# Drosophila melanogaster Dmel\CG14820 (Zinc carboxypeptidase A 1)

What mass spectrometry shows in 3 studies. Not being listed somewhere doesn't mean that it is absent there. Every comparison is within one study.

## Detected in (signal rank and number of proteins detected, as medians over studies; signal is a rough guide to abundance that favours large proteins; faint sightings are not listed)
  midgut | #600 of 1400 (1 study)

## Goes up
  Lsp2 knockdown vs control [Drosophila melanogaster prepupae]: 1.8-fold (n=6)

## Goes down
  P. entomophila infection (6 h) vs uninfected [dissected guts of adult male Drosophila melanogaster]: 2.4-fold (n=5)
  P. entomophila infection (16 h) vs uninfected [dissected guts of adult male Drosophila melanogaster]: 3.7-fold (n=5)
  P. entomophila infection (16 h) vs uninfected [dissected guts of adult female Drosophila melanogaster]: 7-fold (n=5)